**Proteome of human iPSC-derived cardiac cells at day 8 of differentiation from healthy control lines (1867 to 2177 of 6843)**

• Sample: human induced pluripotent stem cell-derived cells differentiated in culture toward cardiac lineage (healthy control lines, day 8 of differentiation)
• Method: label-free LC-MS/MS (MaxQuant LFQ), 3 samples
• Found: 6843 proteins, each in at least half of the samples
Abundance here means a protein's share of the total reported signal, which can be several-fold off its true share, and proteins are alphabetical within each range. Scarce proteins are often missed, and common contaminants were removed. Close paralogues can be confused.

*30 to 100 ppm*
gene_name	accession	description
ABCB7	O75027	Iron-sulfur clusters transporter ABCB7, mitochondrial
ABCF2	Q9UG63	ATP-binding cassette sub-family F member 2
ABLIM1	O14639	Actin-binding LIM protein 1
ACAA1	P09110	3-ketoacyl-CoA thiolase, peroxisomal
ACSF2	Q96CM8	Medium-chain acyl-CoA ligase ACSF2, mitochondrial
ADAM10	O14672	Disintegrin and metalloproteinase domain-containing protein 10
ADK	P55263	Adenosine kinase
AKR7A2	O43488	Aflatoxin B1 aldehyde reductase member 2
ALPL	P05186	Alkaline phosphatase, tissue-nonspecific isozyme
ANXA7	P20073	Annexin A7
AP1G1	O43747	AP-1 complex subunit gamma-1
AP1M1	Q9BXS5	AP-1 complex subunit mu-1
AP2S1	P53680	AP-2 complex subunit sigma
AP3M1	Q9Y2T2	AP-3 complex subunit mu-1
APOBEC2	Q9Y235	C->U-editing enzyme APOBEC-2
ARAP1	Q96P48	Arf-GAP with Rho-GAP domain, ANK repeat and PH domain-containing protein 1
ARFGEF1	Q9Y6D6	Brefeldin A-inhibited guanine nucleotide-exchange protein 1
ARMT1	Q9H993	Damage-control phosphatase ARMT1
ASH2L	Q9UBL3	Set1/Ash2 histone methyltransferase complex subunit ASH2
ASS1	P00966	Argininosuccinate synthase
ATL2	Q8NHH9	Atlastin-2
ATL3	Q6DD88	Atlastin-3
ATP13A1	Q9HD20	Endoplasmic reticulum transmembrane helix translocase
ATP6V0A1	Q93050	V-type proton ATPase 116 kDa subunit a 1
ATP6V1C1	P21283	V-type proton ATPase subunit C 1
ATP6V1E1	P36543	V-type proton ATPase subunit E 1
BCAM	P50895	Basal cell adhesion molecule
BLMH	Q13867	Bleomycin hydrolase
BLVRB	P30043	Flavin reductase (NADPH)
BPHL	Q86WA6	Serine hydrolase BPHL
BPNT2	Q9NX62	Golgi-resident adenosine 3',5'-bisphosphate 3'-phosphatase
BPTF	Q12830	Nucleosome-remodeling factor subunit BPTF
BRD3	Q15059	Bromodomain-containing protein 3
CASK	O14936	Peripheral plasma membrane protein CASK
CASP3	P42574	Caspase-3
CAT	P04040	Catalase
CDC42BPB	Q9Y5S2	Serine/threonine-protein kinase MRCK beta
CERS2	Q96G23	Ceramide synthase 2
CFC1/CFC1B	P0CG37	Cryptic protein
CHD7	Q9P2D1	Chromodomain-helicase-DNA-binding protein 7
CHID1	Q9BWS9	Chitinase domain-containing protein 1
CHMP4B	Q9H444	Charged multivesicular body protein 4b
CLGN	O14967	Calmegin
CLINT1	Q14677	Clathrin interactor 1
CNOT9	Q92600	CCR4-NOT transcription complex subunit 9
CNPY3	Q9BT09	Protein canopy homolog 3
COL1A2	P08123	Collagen alpha-2(I) chain
COL26A1	Q96A83	Collagen alpha-1(XXVI) chain
COLEC12	Q5KU26	Collectin-12
COPS3	Q9UNS2	COP9 signalosome complex subunit 3
COX7C	P15954	Cytochrome c oxidase subunit 7C, mitochondrial
CPS1	P31327	Carbamoyl-phosphate synthase [ammonia], mitochondrial
CRAT	P43155	Carnitine O-acetyltransferase
CRNKL1	Q9BZJ0	Crooked neck-like protein 1
CSK	P41240	Tyrosine-protein kinase CSK
CSRP3	P50461	Cysteine and glycine-rich protein 3
CTNNA3	Q9UI47	Catenin alpha-3
CTPS2	Q9NRF8	CTP synthase 2
CTR9	Q6PD62	RNA polymerase-associated protein CTR9 homolog
CUL2	Q13617	Cullin-2
CUL5	Q93034	Cullin-5
CYP27A1	Q02318	Sterol 26-hydroxylase, mitochondrial
CYP2S1	Q96SQ9	Cytochrome P450 2S1
DBI	P07108	Acyl-CoA-binding protein
DCAF13	Q9NV06	DDB1- and CUL4-associated factor 13
DCAF7	P61962	DDB1- and CUL4-associated factor 7
DDRGK1	Q96HY6	DDRGK domain-containing protein 1
DDX20	Q9UHI6	Probable ATP-dependent RNA helicase DDX20
DIMT1	Q9UNQ2	Dimethyladenosine transferase
DLG1	Q12959	Disks large homolog 1
DNAJA4	Q8WW22	DnaJ homolog subfamily A member 4
DNAJC3	Q13217	DnaJ homolog subfamily C member 3
DNTTIP2	Q5QJE6	Deoxynucleotidyltransferase terminal-interacting protein 2
DPM1	O60762	Dolichol-phosphate mannosyltransferase subunit 1
DPPA4	Q7L190	Developmental pluripotency-associated protein 4
DPY30	Q9C005	Protein dpy-30 homolog
EDF1	O60869	Endothelial differentiation-related factor 1
EEFSEC	P57772	Selenocysteine-specific elongation factor
EFL1	Q7Z2Z2	Elongation factor-like GTPase 1
EIF1	P41567	Eukaryotic translation initiation factor 1
EIF2B1	Q14232	Translation initiation factor eIF2B subunit alpha
EIF3J	O75822	Eukaryotic translation initiation factor 3 subunit J
EIF4H	Q15056	Eukaryotic translation initiation factor 4H
ELAC2	Q9BQ52	Zinc phosphodiesterase ELAC protein 2
EMC8	O43402	ER membrane protein complex subunit 8
ENO2	P09104	Gamma-enolase
ERLIN1	O75477	Erlin-1
EXOC2	Q96KP1	Exocyst complex component 2
EXOC7	Q9UPT5	Exocyst complex component 7
EXOSC4	Q9NPD3	Exosome complex component RRP41
EXOSC8	Q96B26	Exosome complex component RRP43
FARP1	Q9Y4F1	FERM, ARHGEF and pleckstrin domain-containing protein 1
FKBP5	Q13451	Peptidyl-prolyl cis-trans isomerase FKBP5
FMR1	Q06787	Fragile X messenger ribonucleoprotein 1
GALK1	P51570	Galactokinase
GATAD2A	Q86YP4	Transcriptional repressor p66-alpha
GCDH	Q92947	Glutaryl-CoA dehydrogenase, mitochondrial
GDI1	P31150	Rab GDP dissociation inhibitor alpha
GEMIN4	P57678	Gem-associated protein 4
GLB1	P16278	Beta-galactosidase
GLYR1	Q49A26	Cytokine-like nuclear factor N-PAC
GNAI3	P08754	Guanine nucleotide-binding protein G(i) subunit alpha-3
GNL1	P36915	Guanine nucleotide-binding protein-like 1
GNL2	Q13823	Nucleolar GTP-binding protein 2
GNS	P15586	N-acetylglucosamine-6-sulfatase
GOLIM4	O00461	Golgi integral membrane protein 4
GOLM1	Q8NBJ4	Golgi membrane protein 1
GORASP2	Q9H8Y8	Golgi reassembly-stacking protein 2
GSTM2	P28161	Glutathione S-transferase Mu 2
GTF2F2	P13984	General transcription factor IIF subunit 2
GTF3C4	Q9UKN8	General transcription factor 3C polypeptide 4
HAGH	Q16775	Hydroxyacylglutathione hydrolase, mitochondrial
HBS1L	Q9Y450	HBS1-like protein
HDAC1	Q13547	Histone deacetylase 1
HELLS	Q9NRZ9	Lymphoid-specific helicase
HIP1	O00291	Huntingtin-interacting protein 1
HLA-A	P04439	HLA class I histocompatibility antigen, A alpha chain
HMOX2	P30519	Heme oxygenase 2
IGF1R	P08069	Insulin-like growth factor 1 receptor
ILKAP	Q9H0C8	Integrin-linked kinase-associated serine/threonine phosphatase 2C
ILVBL	A1L0T0	2-hydroxyacyl-CoA lyase 2
ITPA	Q9BY32	Inosine triphosphate pyrophosphatase
JPH2	Q9BR39	Junctophilin-2
KIF2C	Q99661	Kinesin-like protein KIF2C
KIF4A	O95239	Chromosome-associated kinesin KIF4A
KNOP1	Q1ED39	Lysine-rich nucleolar protein 1
KPNA6	O60684	Importin subunit alpha-7
KRR1	Q13601	KRR1 small subunit processome component homolog
KYAT3	Q6YP21	Kynurenine--oxoglutarate transaminase 3
LAMTOR1	Q6IAA8	Ragulator complex protein LAMTOR1
LEMD3	Q9Y2U8	Inner nuclear membrane protein Man1
LGALS1	P09382	Galectin-1
LIN28B	Q6ZN17	Protein lin-28 homolog B
LSM2	Q9Y333	U6 snRNA-associated Sm-like protein LSm2
LSM4	Q9Y4Z0	U6 snRNA-associated Sm-like protein LSm4
MAD1L1	Q9Y6D9	Mitotic spindle assembly checkpoint protein MAD1
MAN2B1	O00754	Lysosomal alpha-mannosidase
MAPK14	Q16539	Mitogen-activated protein kinase 14
MAPK3	P27361	Mitogen-activated protein kinase 3
MAPRE2	Q15555	Microtubule-associated protein RP/EB family member 2
MBD3	O95983	Methyl-CpG-binding domain protein 3
MBOAT7	Q96N66	Membrane-bound acylglycerophosphatidylinositol O-acyltransferase MBOAT7
MCFD2	Q8NI22	Multiple coagulation factor deficiency protein 2
MCMBP	Q9BTE3	Mini-chromosome maintenance complex-binding protein
MEST	Q5EB52	Mesoderm-specific transcript homolog protein
MIPEP	Q99797	Mitochondrial intermediate peptidase
MKI67	P46013	Proliferation marker protein Ki-67
MPHOSPH10	O00566	U3 small nucleolar ribonucleoprotein protein MPP10
MPI	P34949	Mannose-6-phosphate isomerase
MRC2	Q9UBG0	C-type mannose receptor 2
MRPL3	P09001	Large ribosomal subunit protein uL3m
MRPL44	Q9H9J2	Large ribosomal subunit protein mL44
MRPL46	Q9H2W6	Large ribosomal subunit protein mL46
MRPL9	Q9BYD2	Large ribosomal subunit protein bL9m
MRPS25	P82663	Small ribosomal subunit protein mS25
MRPS31	Q92665	Small ribosomal subunit protein mS31
MRPS34	P82930	Small ribosomal subunit protein mS34
MRPS35	P82673	Small ribosomal subunit protein mS35
MRPS7	Q9Y2R9	Small ribosomal subunit protein uS7m
MSI2	Q96DH6	RNA-binding protein Musashi homolog 2
MT-CYB	P00156	Cytochrome b
MYDGF	Q969H8	Myeloid-derived growth factor
NAA50	Q9GZZ1	N-alpha-acetyltransferase 50
NAGK	Q9UJ70	N-acetyl-D-glucosamine kinase
NARS2	Q96I59	Asparaginyl-tRNA synthetase
NDUFA12	Q9UI09	NADH dehydrogenase [ubiquinone] 1 alpha subcomplex subunit 12
NDUFA7	O95182	NADH dehydrogenase [ubiquinone] 1 alpha subcomplex subunit 7
NELFCD	Q8IXH7	Negative elongation factor C/D
NHP2	Q9NX24	H/ACA ribonucleoprotein complex subunit 2
NIPSNAP2	O75323	Protein NipSnap homolog 2
NIPSNAP3A	Q9UFN0	Protein NipSnap homolog 3A
NIT1	Q86X76	Deaminated glutathione amidase
NME4	O00746	Nucleoside diphosphate kinase, mitochondrial
NMT1	P30419	Glycylpeptide N-tetradecanoyltransferase 1
NOL10	Q9BSC4	Nucleolar protein 10
NOP9	Q86U38	Nucleolar protein 9
NSFL1C	Q9UNZ2	NSFL1 cofactor p47
NTPCR	Q9BSD7	Cancer-related nucleoside-triphosphatase
NUP153	P49790	Nuclear pore complex protein Nup153
NUP50	Q9UKX7	Nuclear pore complex protein Nup50
NUP58	Q9BVL2	Nucleoporin p58/p45
OCIAD2	Q56VL3	OCIA domain-containing protein 2
ORC4	O43929	Origin recognition complex subunit 4
OSTC	Q9NRP0	Oligosaccharyltransferase complex subunit OSTC
PCNP	Q8WW12	PEST proteolytic signal-containing nuclear protein
PCYT1A	P49585	Choline-phosphate cytidylyltransferase A
PDCD10	Q9BUL8	Programmed cell death protein 10
PDCD4	Q53EL6	Programmed cell death protein 4
PDCD5	O14737	Programmed cell death protein 5
PDCD6	O75340	Programmed cell death protein 6
PELO	Q9BRX2	Protein pelota homolog
PHF5A	Q7RTV0	PHD finger-like domain-containing protein 5A
PIGS	Q96S52	GPI-anchor transamidase component PIGS
PIK3C2A	O00443	Phosphatidylinositol 4-phosphate 3-kinase C2 domain-containing subunit alpha
PITRM1	Q5JRX3	Presequence protease, mitochondrial
PLEKHA5	Q9HAU0	Pleckstrin homology domain-containing family A member 5
PLXNA1	Q9UIW2	Plexin-A1
POLR2H	P52434	DNA-directed RNA polymerases I, II, and III subunit RPABC3
PON2	Q15165	Serum paraoxonase/arylesterase 2
PPIF	P30405	Peptidyl-prolyl cis-trans isomerase F, mitochondrial
PPME1	Q9Y570	Protein phosphatase methylesterase 1
PPP1CC	P36873	Serine/threonine-protein phosphatase PP1-gamma catalytic subunit
PPP1R8	Q12972	Nuclear inhibitor of protein phosphatase 1
PRKCI	P41743	Protein kinase C iota type
PRPF38B	Q5VTL8	Pre-mRNA-splicing factor 38B
PSMB4	P28070	Proteasome subunit beta type-4
PTBP3	O95758	Polypyrimidine tract-binding protein 3
PTPN11	Q06124	Tyrosine-protein phosphatase non-receptor type 11
PUS7	Q96PZ0	Pseudouridylate synthase 7 homolog
PXN	P49023	Paxillin
RAB1B	Q9H0U4	Ras-related protein Rab-1B
RABL6	Q3YEC7	Rab-like protein 6
RAD21	O60216	Double-strand-break repair protein rad21 homolog
RAP2B	P61225	Ras-related protein Rap-2b
RBM17	Q96I25	Splicing factor 45
RBM26	Q5T8P6	RNA-binding protein 26
RBM38/RBM24	Q9H0Z9	RNA-binding protein 38
RCOR2	Q8IZ40	REST corepressor 2
RCSD1	Q6JBY9	CapZ-interacting protein
REEP5	Q00765	Receptor expression-enhancing protein 5
RHEB	Q15382	GTP-binding protein Rheb
RHOT1	Q8IXI2	Mitochondrial Rho GTPase 1
RMDN3	Q96TC7	Regulator of microtubule dynamics protein 3
RNF40	O75150	E3 ubiquitin-protein ligase BRE1B
RPA3	P35244	Replication protein A 14 kDa subunit
RPL7L1	Q6DKI1	Ribosomal protein uL30-like
RPS27L	Q71UM5	Ribosomal protein eS27-like
RSF1	Q96T23	Remodeling and spacing factor 1
RTF1	Q92541	RNA polymerase-associated protein RTF1 homolog
RTN1	Q16799	Reticulon-1
S100A10	P60903	Protein S100-A10
SALL2	Q9Y467	Sal-like protein 2
SBDS	Q9Y3A5	Ribosome maturation protein SBDS
SCD	O00767	Stearoyl-CoA desaturase
SDF4	Q9BRK5	45 kDa calcium-binding protein
SEC24C	P53992	Protein transport protein Sec24C
SEPHS1	P49903	Selenide, water dikinase 1
SEPTIN10	Q9P0V9	Septin-10
SEPTIN8	Q92599	Septin-8
SERPINB6	P35237	Serpin B6
SF3B4	Q15427	Splicing factor 3B subunit 4
SFXN3	Q9BWM7	Sideroflexin-3
SH3BGRL3	Q9H299	SH3 domain-binding glutamic acid-rich-like protein 3
SH3GL1	Q99961	Endophilin-A2
SLC25A22	Q9H936	Mitochondrial glutamate carrier 1
SLC39A7	Q92504	Zinc transporter SLC39A7
SLK	Q9H2G2	STE20-like serine/threonine-protein kinase
SNX27	Q96L92	Sorting nexin-27
SNX5	Q9Y5X3	Sorting nexin-5
SPARC	P09486	SPARC
SRBD1	Q8N5C6	S1 RNA-binding domain-containing protein 1
STAG2	Q8N3U4	Cohesin subunit SA-2
STAT3	P40763	Signal transducer and activator of transcription 3
STOM	P27105	Stomatin
STRN3	Q13033	Striatin-3
SUMF2	Q8NBJ7	Inactive C-alpha-formylglycine-generating enzyme 2
SUN2	Q9UH99	SUN domain-containing protein 2
SWAP70	Q9UH65	Switch-associated protein 70
SYNJ2BP-COX16	A0A087WYV9	Cytochrome c oxidase assembly protein COX16 homolog, mitochondrial
TARS2	Q9BW92	Threonine--tRNA ligase, mitochondrial
TBCE	Q15813	Tubulin-specific chaperone E
TBL1XR1	Q9BZK7	F-box-like/WD repeat-containing protein TBL1XR1
TCAF1	Q9Y4C2	TRPM8 channel-associated factor 1
TFIP11	Q9UBB9	Tuftelin-interacting protein 11
TGFB2	P61812	Transforming growth factor beta-2 proprotein
THOC5	Q13769	THO complex subunit 5
THOC6	Q86W42	THO complex subunit 6
THOP1	P52888	Thimet oligopeptidase
TJP2	Q9UDY2	Tight junction protein 2
TMED5	Q9Y3A6	Transmembrane emp24 domain-containing protein 5
TMEM205	Q6UW68	Transmembrane protein 205
TMEM214	Q6NUQ4	Transmembrane protein 214
TMEM33	P57088	Transmembrane protein 33
TMOD3	Q9NYL9	Tropomodulin-3
TMTC3	Q6ZXV5	Protein O-mannosyl-transferase TMTC3
TNPO2	O14787	Transportin-2
TRIM24	O15164	Transcription intermediary factor 1-alpha
TRIM33	Q9UPN9	E3 ubiquitin-protein ligase TRIM33
TRIP12	Q14669	E3 ubiquitin-protein ligase TRIP12
TRIP13	Q15645	Pachytene checkpoint protein 2 homolog
TSG101	Q99816	Tumor susceptibility gene 101 protein
TSNAX	Q99598	Translin-associated protein X
TWF1	Q12792	Twinfilin-1
TWF2	Q6IBS0	Twinfilin-2
UBA3	Q8TBC4	NEDD8-activating enzyme E1 catalytic subunit
UBA5	Q9GZZ9	Ubiquitin-like modifier-activating enzyme 5
UBAP2L	Q14157	Ubiquitin-associated protein 2-like
UBE2K	P61086	Ubiquitin-conjugating enzyme E2 K
UBE2O	Q9C0C9	(E3-independent) E2 ubiquitin-conjugating enzyme
UBE3A	Q05086	Ubiquitin-protein ligase E3A
UBQLN2	Q9UHD9	Ubiquilin-2
UBQLN4	Q9NRR5	Ubiquilin-4
UQCRH/UQCRHL	P07919	Cytochrome b-c1 complex subunit 6, mitochondrial
UTP4	Q969X6	U3 small nucleolar RNA-associated protein 4 homolog
VAC14	Q08AM6	Protein VAC14 homolog
VEZF1	Q14119	Vascular endothelial zinc finger 1
VIRMA	Q69YN4	Protein virilizer homolog
VPS25	Q9BRG1	Vacuolar protein-sorting-associated protein 25
VRTN	Q9H8Y1	Vertnin
WAPL	Q7Z5K2	Wings apart-like protein homolog
WBP11	Q9Y2W2	WW domain-binding protein 11
WDHD1	O75717	WD repeat and HMG-box DNA-binding protein 1
WDR5	P61964	WD repeat-containing protein 5
XRCC1	P18887	DNA repair protein XRCC1
YKT6	O15498	Synaptobrevin homolog YKT6
ZC3H11A	O75152	Zinc finger CCCH domain-containing protein 11A
ZC3H14	Q6PJT7	Zinc finger CCCH domain-containing protein 14
ZC3H15	Q8WU90	Zinc finger CCCH domain-containing protein 15
ZC3H18	Q86VM9	Zinc finger CCCH domain-containing protein 18
ZMYM4	Q5VZL5	Zinc finger MYM-type protein 4
ZNF462	Q96JM2	Zinc finger protein 462